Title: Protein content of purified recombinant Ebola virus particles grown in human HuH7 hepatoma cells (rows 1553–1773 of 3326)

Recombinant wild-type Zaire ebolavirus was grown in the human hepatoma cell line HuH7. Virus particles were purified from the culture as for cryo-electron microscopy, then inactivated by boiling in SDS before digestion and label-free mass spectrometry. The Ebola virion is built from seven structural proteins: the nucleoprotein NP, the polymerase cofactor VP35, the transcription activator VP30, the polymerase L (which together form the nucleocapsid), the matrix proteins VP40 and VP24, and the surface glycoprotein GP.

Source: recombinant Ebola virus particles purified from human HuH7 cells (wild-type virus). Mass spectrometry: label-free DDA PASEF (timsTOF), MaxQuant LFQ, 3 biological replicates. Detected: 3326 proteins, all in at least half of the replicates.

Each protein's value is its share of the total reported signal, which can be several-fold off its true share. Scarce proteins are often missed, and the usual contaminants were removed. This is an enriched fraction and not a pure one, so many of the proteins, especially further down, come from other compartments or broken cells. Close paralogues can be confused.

1553. CUL3, Cullin-3 | 56 ppm, annotated in: nucleus and Golgi
1554. LUC7L3, Luc7-like protein 3 | 56 ppm, annotated in: nucleus
1555. SEC24C, Protein transport protein Sec24C | 56 ppm, annotated in: cytoplasmic vesicle and copii-coated vesicle membrane
1556. CDH17, Cadherin-17 | 56 ppm, annotated in: cell membrane
1557. MGAT1, Alpha-1,3-mannosyl-glycoprotein 2-beta-N-acetylglucosaminyltransferase | 56 ppm, annotated in: Golgi and cytoplasm
1558. TIMM44, Mitochondrial import inner membrane translocase subunit TIM44 | 56 ppm, annotated in: mitochondrion
1559. HTATIP2, Protein HTATIP2 | 56 ppm, annotated in: cytoplasm
1560. RFC5, Replication factor C subunit 5 | 56 ppm, annotated in: nucleus
1561. FUBP1, Far upstream element-binding protein 1 | 56 ppm, annotated in: nucleus
1562. H1-0, Histone H1.0 | 56 ppm, annotated in: nucleus and chromosome
1563. RAB43, Ras-related protein Rab-43 | 56 ppm, annotated in: cytoplasmic vesicle and phagosome
1564. SEL1L, Protein sel-1 homolog 1 | 56 ppm, annotated in: endoplasmic reticulum
1565. GATAD2A, Transcriptional repressor p66-alpha | 56 ppm, annotated in: nucleus and chromosome
1566. HSDL2, Hydroxysteroid dehydrogenase-like protein 2 | 56 ppm, annotated in: peroxisome and mitochondrion
1567. DOCK4, Dedicator of cytokinesis protein 4 | 55 ppm, annotated in: cell membrane and cell projection
1568. SNX27, Sorting nexin-27 | 55 ppm, annotated in: early endosome membrane and cytoplasm
1569. ACTR1B, Beta-centractin | 55 ppm, annotated in: cytoplasm and cytoskeleton
1570. PCSK9, Proprotein convertase subtilisin/kexin type 9 | 55 ppm, annotated in: cytoplasm and secreted
1571. COL2A1, Collagen alpha-1(II) chain | 55 ppm, annotated in: secreted and extracellular space
1572. CHLSN, Protein cholesin | 55 ppm, annotated in: secreted
1573. NEU1, Sialidase-1 | 55 ppm, annotated in: lysosome and cell membrane
1574. SNX2, Sorting nexin-2 | 55 ppm, annotated in: early endosome membrane and cell projection
1575. BTF3, Transcription factor BTF3 | 55 ppm, annotated in: cytoplasm and nucleus
1576. ARHGAP5, Rho GTPase-activating protein 5 | 55 ppm, annotated in: cytoplasm and cell membrane
1577. RAE1, mRNA export factor RAE1 | 55 ppm, annotated in: cytoplasm and nucleus
1578. LIG3, DNA ligase 3 | 55 ppm, annotated in: mitochondrion and nucleus
1579. YIPF6, Protein YIPF6 | 54 ppm, annotated in: Golgi
1580. AP1G1, AP-1 complex subunit gamma-1 | 54 ppm, annotated in: Golgi and cytoplasmic vesicle
1581. GLB1, Beta-galactosidase | 54 ppm, annotated in: lysosome and cytoplasm
1582. ATP6V0A1, V-type proton ATPase 116 kDa subunit a 1 | 54 ppm, annotated in: cytoplasmic vesicle and clathrin-coated vesicle membrane
1583. PAH, Phenylalanine-4-hydroxylase | 54 ppm
1584. MAGT1, Dolichyl-diphosphooligosaccharide--protein glycosyltransferase subunit MAGT1 | 54 ppm, annotated in: cell membrane and endoplasmic reticulum
1585. NOL9, Polynucleotide 5'-hydroxyl-kinase NOL9 | 54 ppm, annotated in: nucleus and nucleolus
1586. SPCS1, Signal peptidase complex subunit 1 | 54 ppm, annotated in: endoplasmic reticulum
1587. PRKCA/PRKCB, Protein kinase C alpha type | 54 ppm, annotated in: cytoplasm and cell membrane
1588. TRIP13, Pachytene checkpoint protein 2 homolog | 54 ppm
1589. PRKAG1, 5'-AMP-activated protein kinase subunit gamma-1 | 54 ppm
1590. HDAC2, Histone deacetylase 2 | 54 ppm, annotated in: nucleus and cytoplasm
1591. ATP6V1H, V-type proton ATPase subunit H | 54 ppm, annotated in: cytoplasmic vesicle and clathrin-coated vesicle membrane
1592. U2SURP, U2 snRNP-associated SURP motif-containing protein | 54 ppm, annotated in: nucleus
1593. HGD, Homogentisate 1,2-dioxygenase | 54 ppm
1594. UCHL1, Ubiquitin carboxyl-terminal hydrolase isozyme L1 | 54 ppm, detected in 2 of 3, annotated in: cytoplasm and endoplasmic reticulum
1595. SUPT5H, Transcription elongation factor SPT5 | 54 ppm, annotated in: nucleus
1596. PSMB6, Proteasome subunit beta type-6 | 54 ppm, annotated in: cytoplasm and nucleus
1597. CHCHD3, MICOS complex subunit MIC19 | 53 ppm, annotated in: mitochondrion and cytoplasm
1598. NEDD8, Ubiquitin-like protein NEDD8 | 53 ppm, annotated in: nucleus
1599. PSAT1, Phosphoserine aminotransferase | 53 ppm
1600. USO1, General vesicular transport factor p115 | 53 ppm, annotated in: cytoplasm and cytosol
1601. DIS3, Exosome complex exonuclease RRP44 | 53 ppm, annotated in: cytoplasm and nucleus
1602. NDUFA13, NADH dehydrogenase [ubiquinone] 1 alpha subcomplex subunit 13 | 53 ppm, annotated in: mitochondrion and nucleus
1603. HCFC1, Host cell factor 1 | 53 ppm, annotated in: cytoplasm and nucleus
1604. PI4K2A, Phosphatidylinositol 4-kinase type 2-alpha | 53 ppm, annotated in: Golgi and membrane raft
1605. CD47, Leukocyte surface antigen CD47 | 53 ppm, annotated in: cell membrane
1606. PPP1R12A, Protein phosphatase 1 regulatory subunit 12A | 53 ppm, annotated in: cytoplasm and cytoskeleton
1607. NAPG, Gamma-soluble NSF attachment protein | 53 ppm, annotated in: membrane and Golgi
1608. CSK, Tyrosine-protein kinase CSK | 53 ppm, annotated in: cytoplasm and cell membrane
1609. GSTM3, Glutathione S-transferase Mu 3 | 53 ppm, annotated in: cytoplasm
1610. TMED2, Transmembrane emp24 domain-containing protein 2 | 53 ppm, annotated in: cytoplasmic vesicle membrane and cytoplasmic vesicle
1611. TBC1D15, TBC1 domain family member 15 | 53 ppm, annotated in: cytoplasm
1612. ADSS2, Adenylosuccinate synthetase isozyme 2 | 53 ppm, annotated in: cytoplasm and mitochondrion
1613. IDI1, Isopentenyl-diphosphate Delta-isomerase 1 | 53 ppm, detected in 2 of 3, annotated in: peroxisome
1614. ACIN1, Apoptotic chromatin condensation inducer in the nucleus | 53 ppm, annotated in: nucleus and nucleoplasm
1615. CTSB, Cathepsin B | 53 ppm, annotated in: lysosome and melanosome
1616. REEP6, Receptor expression-enhancing protein 6 | 53 ppm, detected in 2 of 3, annotated in: endoplasmic reticulum and cytoplasmic vesicle
1617. PAF1, RNA polymerase II-associated factor 1 homolog | 53 ppm, annotated in: nucleus
1618. TMTC3, Protein O-mannosyl-transferase TMTC3 | 53 ppm, detected in 2 of 3, annotated in: membrane and endoplasmic reticulum
1619. EIF2B2, Translation initiation factor eIF2B subunit beta | 53 ppm, annotated in: cytoplasm and cytosol
1620. KIF2A, Kinesin-like protein KIF2A | 53 ppm, annotated in: cytoplasm and cytoskeleton
1621. HMGB1, High mobility group protein B1 | 53 ppm, detected in 2 of 3, annotated in: nucleus and chromosome
1622. MRPS7, Small ribosomal subunit protein uS7m | 53 ppm, annotated in: mitochondrion
1623. ASCC2, Activating signal cointegrator 1 complex subunit 2 | 52 ppm, annotated in: nucleus
1624. MANF, Mesencephalic astrocyte-derived neurotrophic factor | 52 ppm, annotated in: secreted and endoplasmic reticulum
1625. SLC7A10, Asc-type amino acid transporter 1 | 52 ppm, annotated in: cell membrane
1626. CAD, Multifunctional protein CAD | 52 ppm, annotated in: cytoplasm and nucleus
1627. PUM1, Pumilio homolog 1 | 52 ppm, annotated in: cytoplasm and p-body
1628. RPS21, Small ribosomal subunit protein eS21 | 52 ppm, detected in 2 of 3, annotated in: cytoplasm and cytosol
1629. CDC37, Hsp90 co-chaperone Cdc37 | 52 ppm, annotated in: cytoplasm
1630. DNAJC2, DnaJ homolog subfamily C member 2 | 52 ppm, annotated in: nucleus and cytoplasm
1631. VAMP5, Vesicle-associated membrane protein 5 | 52 ppm, annotated in: cell membrane and endomembrane system
1632. XPOT, Exportin-T | 52 ppm, annotated in: nucleus and cytoplasm
1633. HACL1, 2-hydroxyacyl-CoA lyase 1 | 52 ppm, annotated in: peroxisome
1634. STAM2, Signal transducing adapter molecule 2 | 52 ppm, annotated in: cytoplasm and early endosome membrane
1635. CLINT1, Clathrin interactor 1 | 52 ppm, annotated in: cytoplasm and perinuclear region
1636. TM9SF1, Transmembrane 9 superfamily member 1 | 52 ppm, detected in 2 of 3, annotated in: lysosome and cytoplasmic vesicle
1637. VWA1, von Willebrand factor A domain-containing protein 1 | 52 ppm, annotated in: secreted and extracellular space
1638. DNAJC5, DnaJ homolog subfamily C member 5 | 52 ppm, annotated in: cytoplasm and cytosol
1639. CELF1, CUGBP Elav-like family member 1 | 52 ppm, annotated in: nucleus and cytoplasm
1640. TAB1, TGF-beta-activated kinase 1 and MAP3K7-binding protein 1 | 52 ppm, annotated in: cytoplasm and cytosol
1641. CCDC6, Coiled-coil domain-containing protein 6 | 52 ppm, annotated in: cytoplasm and cytoskeleton
1642. S100A11, Protein S100-A11 | 52 ppm, detected in 2 of 3, annotated in: cytoplasm and nucleus
1643. EXOSC2, Exosome complex component RRP4 | 52 ppm, annotated in: cytoplasm and nucleus
1644. GGCX, Vitamin K-dependent gamma-carboxylase | 52 ppm, annotated in: endoplasmic reticulum
1645. CHMP2B, Charged multivesicular body protein 2b | 52 ppm, detected in 2 of 3, annotated in: cytoplasm and cytosol
1646. VPS16, Vacuolar protein sorting-associated protein 16 homolog | 51 ppm, annotated in: late endosome membrane and lysosome
1647. PSMA2, Proteasome subunit alpha type-2 | 51 ppm, annotated in: cytoplasm and nucleus
1648. RCOR1, REST corepressor 1 | 51 ppm, annotated in: nucleus
1649. TBL3, Transducin beta-like protein 3 | 51 ppm, annotated in: nucleus and nucleolus
1650. IDH3A, Isocitrate dehydrogenase [NAD] subunit alpha, mitochondrial | 51 ppm, annotated in: mitochondrion
1651. ATXN10, Ataxin-10 | 51 ppm, annotated in: cytoplasm and perinuclear region
1652. SRC, Proto-oncogene tyrosine-protein kinase Src | 51 ppm, annotated in: cell membrane and mitochondrion
1653. NUP133, Nuclear pore complex protein Nup133 | 51 ppm, annotated in: nucleus and nuclear pore complex
1654. NT5C2, Cytosolic purine 5'-nucleotidase | 51 ppm, annotated in: cytoplasm and cytosol
1655. UFD1, Ubiquitin recognition factor in ER-associated degradation protein 1 | 51 ppm, annotated in: nucleus and cytoplasm
1656. ASL, Argininosuccinate lyase | 51 ppm
1657. NCAPH, Condensin complex subunit 2 | 51 ppm, annotated in: nucleus and cytoplasm
1658. OGDH, 2-oxoglutarate dehydrogenase complex component E1 | 51 ppm, annotated in: mitochondrion and nucleus
1659. NUBPL, Iron-sulfur cluster transfer protein NUBPL | 51 ppm, annotated in: mitochondrion
1660. G6PD, Glucose-6-phosphate 1-dehydrogenase | 51 ppm, annotated in: cytoplasm and cytosol
1661. KTN1, Kinectin | 51 ppm, annotated in: endoplasmic reticulum
1662. SMARCA5, SWI/SNF-related matrix-associated actin-dependent regulator of chromatin subfamily A member 5 | 51 ppm, annotated in: nucleus and chromosome
1663. HTT, Huntingtin | 51 ppm, annotated in: cytoplasm and nucleus
1664. ASCC3, Activating signal cointegrator 1 complex subunit 3 | 51 ppm, annotated in: nucleus and cytoplasm
1665. VSNL1, Visinin-like protein 1 | 51 ppm
1666. SON, Protein SON | 51 ppm, annotated in: nucleus
1667. NDUFV1, NADH dehydrogenase [ubiquinone] flavoprotein 1, mitochondrial | 50 ppm, annotated in: mitochondrion
1668. EIF2B5, Translation initiation factor eIF2B subunit epsilon | 50 ppm, annotated in: cytoplasm and cytosol
1669. DERL1, Derlin-1 | 50 ppm, annotated in: endoplasmic reticulum
1670. NUP107, Nuclear pore complex protein Nup107 | 50 ppm, annotated in: nucleus and nuclear pore complex
1671. SDF2L1, Stromal cell-derived factor 2-like protein 1 | 50 ppm, annotated in: endoplasmic reticulum
1672. CRYZ, Quinone oxidoreductase | 50 ppm, annotated in: cytoplasm
1673. GOLT1B, Vesicle transport protein GOT1B | 50 ppm, annotated in: Golgi
1674. DMD, Dystrophin | 50 ppm, annotated in: cell membrane and sarcolemma
1675. CNOT9, CCR4-NOT transcription complex subunit 9 | 50 ppm, annotated in: nucleus and cytoplasm
1676. GJA1, Gap junction alpha-1 protein | 50 ppm, annotated in: cell membrane and cell junction
1677. RHOC, Rho-related GTP-binding protein RhoC | 50 ppm, detected in 2 of 3, annotated in: cell membrane and cleavage furrow
1678. PRPSAP1, Phosphoribosyl pyrophosphate synthase-associated protein 1 | 50 ppm
1679. MAP2K2, Dual specificity mitogen-activated protein kinase kinase 2 | 50 ppm, annotated in: cytoplasm and membrane
1680. NRP1, Neuropilin-1 | 50 ppm, annotated in: secreted and mitochondrion
1681. TRRAP, Transformation/transcription domain-associated protein | 49 ppm, detected in 2 of 3, annotated in: nucleus
1682. DCAF1, DDB1- and CUL4-associated factor 1 | 49 ppm, annotated in: cytoplasm and nucleus
1683. VAPB, Vesicle-associated membrane protein-associated protein B/C | 49 ppm, annotated in: endoplasmic reticulum
1684. SLC4A2, Anion exchange protein 2 | 49 ppm, annotated in: apical cell membrane and basolateral cell membrane
1685. NCAPD2, Condensin complex subunit 1 | 49 ppm, annotated in: nucleus and cytoplasm
1686. SLC30A7, Zinc transporter 7 | 49 ppm, annotated in: Golgi and cytoplasmic vesicle
1687. GIGYF2, GRB10-interacting GYF protein 2 | 49 ppm
1688. CYP20A1, Cytochrome P450 20A1 | 49 ppm, annotated in: membrane
1689. LSM2, U6 snRNA-associated Sm-like protein LSm2 | 49 ppm, annotated in: nucleus
1690. TEX10, Testis-expressed protein 10 | 49 ppm, annotated in: nucleus and nucleoplasm
1691. STAMBP, STAM-binding protein | 49 ppm, annotated in: nucleus and membrane
1692. INTS7, Integrator complex subunit 7 | 49 ppm, annotated in: nucleus and chromosome
1693. NF1, Neurofibromin | 49 ppm, annotated in: nucleus and nucleolus
1694. ITM2B, Integral membrane protein 2B | 49 ppm, detected in 2 of 3, annotated in: Golgi and cell membrane
1695. ABHD12, Lysophosphatidylserine lipase ABHD12 | 49 ppm, annotated in: endoplasmic reticulum
1696. CAPN7, Calpain-7 | 49 ppm, annotated in: nucleus
1697. SDC2, Syndecan-2 | 49 ppm, detected in 2 of 3, annotated in: membrane
1698. ELOC, Elongin-C | 49 ppm, annotated in: nucleus
1699. APAF1, Apoptotic protease-activating factor 1 | 48 ppm, annotated in: cytoplasm
1700. EIF2B3, Translation initiation factor eIF2B subunit gamma | 48 ppm, annotated in: cytoplasm and cytosol
1701. HUWE1, E3 ubiquitin-protein ligase HUWE1 | 48 ppm, annotated in: cytoplasm and nucleus
1702. AARSD1, Alanyl-tRNA editing protein Aarsd1 | 48 ppm, annotated in: cytoplasm
1703. TRMT10C, tRNA methyltransferase 10 homolog C | 48 ppm, annotated in: mitochondrion
1704. VAV2, Guanine nucleotide exchange factor VAV2 | 48 ppm
1705. DNAJB2, DnaJ homolog subfamily B member 2 | 48 ppm, annotated in: cytoplasm and nucleus
1706. SMARCA1, SWI/SNF-related matrix-associated actin-dependent regulator of chromatin subfamily A member 1 | 48 ppm, annotated in: nucleus and chromosome
1707. PREP, Prolyl endopeptidase | 48 ppm, annotated in: cytoplasm
1708. GTF3C3, General transcription factor 3C polypeptide 3 | 48 ppm, annotated in: nucleus
1709. NUP54, Nucleoporin p54 | 48 ppm, annotated in: nucleus and nuclear pore complex
1710. MSI2, RNA-binding protein Musashi homolog 2 | 48 ppm, annotated in: cytoplasm
1711. CSNK1G3, Casein kinase I isoform gamma-3 | 48 ppm, annotated in: cytoplasm
1712. STX3, Syntaxin-3 | 48 ppm, annotated in: apical cell membrane and nucleus
1713. RHOG, Rho-related GTP-binding protein RhoG | 48 ppm, annotated in: cell membrane
1714. ATG7, Ubiquitin-like modifier-activating enzyme ATG7 | 48 ppm, annotated in: cytoplasm and preautophagosomal structure
1715. MED23, Mediator of RNA polymerase II transcription subunit 23 | 48 ppm, annotated in: nucleus
1716. VAC14, Protein VAC14 homolog | 48 ppm, detected in 2 of 3, annotated in: endosome membrane and microsome membrane
1717. SEC62, Translocation protein SEC62 | 47 ppm, detected in 2 of 3, annotated in: endoplasmic reticulum
1718. ACADM, Medium-chain specific acyl-CoA dehydrogenase, mitochondrial | 47 ppm, annotated in: mitochondrion
1719. ALG2, Alpha-1,3/1,6-mannosyltransferase ALG2 | 47 ppm, annotated in: endoplasmic reticulum
1720. HDAC6, Protein deacetylase HDAC6 | 47 ppm, annotated in: cytoplasm and cytoskeleton
1721. RSU1, Ras suppressor protein 1 | 47 ppm
1722. GOT1, Aspartate aminotransferase, cytoplasmic | 47 ppm, annotated in: cytoplasm
1723. TCF25, Ribosome quality control complex subunit TCF25 | 47 ppm, annotated in: nucleus and cytoplasm
1724. TSPAN14, Tetraspanin-14 | 47 ppm, annotated in: cell membrane
1725. RRS1, Ribosome biogenesis regulatory protein homolog | 47 ppm, annotated in: nucleus and nucleolus
1726. KDM2A, Lysine-specific demethylase 2A | 47 ppm, annotated in: nucleus and nucleoplasm
1727. COPS4, COP9 signalosome complex subunit 4 | 47 ppm, annotated in: cytoplasm and nucleus
1728. THOC3, THO complex subunit 3 | 47 ppm, annotated in: nucleus
1729. AFG2A, ATPase family gene 2 protein homolog A | 47 ppm, annotated in: cytoplasm and mitochondrion
1730. MRPL1, Large ribosomal subunit protein uL1m | 47 ppm, annotated in: mitochondrion
1731. PPIL1, Peptidyl-prolyl cis-trans isomerase-like 1 | 47 ppm, annotated in: nucleus
1732. RTKN, Rhotekin | 47 ppm
1733. MEPCE, 7SK snRNA methylphosphate capping enzyme | 47 ppm, annotated in: nucleus
1734. AP3S1, AP-3 complex subunit sigma-1 | 47 ppm, detected in 2 of 3, annotated in: Golgi and cytoplasmic vesicle membrane
1735. AK4, Adenylate kinase 4, mitochondrial | 47 ppm, annotated in: mitochondrion
1736. DNAJC3, DnaJ homolog subfamily C member 3 | 47 ppm, annotated in: endoplasmic reticulum
1737. RNMT, mRNA cap guanine-N(7) methyltransferase | 47 ppm, annotated in: nucleus
1738. ATG5, Autophagy protein 5 | 47 ppm, detected in 2 of 3, annotated in: cytoplasm and preautophagosomal structure membrane
1739. AP2M1, AP-2 complex subunit mu | 47 ppm, annotated in: cell membrane and membrane
1740. FTSJ3, pre-rRNA 2'-O-ribose RNA methyltransferase FTSJ3 | 47 ppm, annotated in: nucleus and nucleolus
1741. ABCF3, ATP-binding cassette sub-family F member 3 | 47 ppm
1742. TTK, Dual specificity protein kinase TTK | 46 ppm
1743. PELO, Protein pelota homolog | 46 ppm, annotated in: cytoplasm
1744. MESD, LRP chaperone MESD | 46 ppm, annotated in: endoplasmic reticulum
1745. NECAP2, Adaptin ear-binding coat-associated protein 2 | 46 ppm, annotated in: cytoplasmic vesicle and clathrin-coated vesicle membrane
1746. XPO7, Exportin-7 | 46 ppm, annotated in: cytoplasm and nucleus
1747. GPKOW, G-patch domain and KOW motifs-containing protein | 46 ppm, annotated in: nucleus
1748. ZW10, Centromere/kinetochore protein zw10 homolog | 46 ppm, annotated in: cytoplasm and endoplasmic reticulum
1749. PSMA3, Proteasome subunit alpha type-3 | 46 ppm, annotated in: cytoplasm and nucleus
1750. ACADVL, Very long-chain specific acyl-CoA dehydrogenase, mitochondrial | 46 ppm, annotated in: mitochondrion
1751. SRPK1, SRSF protein kinase 1 | 46 ppm, annotated in: cytoplasm and nucleus
1752. SNX4, Sorting nexin-4 | 46 ppm, annotated in: early endosome membrane
1753. STMN1, Stathmin | 46 ppm, annotated in: cytoplasm and cytoskeleton
1754. RBBP4, Histone-binding protein RBBP4 | 46 ppm, annotated in: nucleus and chromosome
1755. GMDS, GDP-mannose 4,6 dehydratase | 46 ppm
1756. TBCE, Tubulin-specific chaperone E | 46 ppm, annotated in: cytoplasm and cytoskeleton
1757. IARS2, Isoleucine--tRNA ligase, mitochondrial | 46 ppm, annotated in: mitochondrion
1758. GET3, ATPase GET3 | 46 ppm, annotated in: cytoplasm and endoplasmic reticulum
1759. NCBP1, Nuclear cap-binding protein subunit 1 | 46 ppm, annotated in: nucleus and cytoplasm
1760. ECE1, Endothelin-converting enzyme 1 | 46 ppm, annotated in: cell membrane
1761. GLUL, Glutamine synthetase | 46 ppm, annotated in: cytoplasm and cytosol
1762. PHIP, PH-interacting protein | 45 ppm, annotated in: nucleus
1763. TRIP4, Activating signal cointegrator 1 | 45 ppm, annotated in: nucleus and cytoplasm
1764. NHERF1, Na(+)/H(+) exchange regulatory cofactor NHE-RF1 | 45 ppm, annotated in: cytoplasm and apical cell membrane
1765. IGSF8, Immunoglobulin superfamily member 8 | 45 ppm, annotated in: cell membrane
1766. PLXND1, Plexin-D1 | 45 ppm, annotated in: cell membrane and cell projection
1767. MRPL11, Large ribosomal subunit protein uL11m | 45 ppm, annotated in: mitochondrion
1768. ANXA3, Annexin A3 | 45 ppm
1769. EIF4A2, Eukaryotic initiation factor 4A-II | 45 ppm
1770. THOP1, Thimet oligopeptidase | 45 ppm, detected in 2 of 3, annotated in: cytoplasm
1771. RETREG3, Reticulophagy regulator 3 | 45 ppm, annotated in: endoplasmic reticulum
1772. MDN1, Midasin | 45 ppm, annotated in: nucleus and nucleolus
1773. MTREX, Exosome RNA helicase MTR4 | 45 ppm, annotated in: nucleus and nucleoplasm